PF3D7_1123500, Golgi protein 2, Plasmodium falciparum

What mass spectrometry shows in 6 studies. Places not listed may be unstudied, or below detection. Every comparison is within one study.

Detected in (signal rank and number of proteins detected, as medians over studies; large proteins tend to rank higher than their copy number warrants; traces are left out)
* gametocytes  rank 320 of 4300 (1 study)
* cultured cells (Plasmodium falciparum with Homo sapiens)  rank 300 of 2500 (1 study)
* cultured cells  rank 390 of 3500 (3 studies, 270 to 640)
* asexual blood stage (Plasmodium falciparum with Homo sapiens)  rank 600 of 5900 (1 study)
* stage V gametocytes  rank 880 of 2300 (1 study)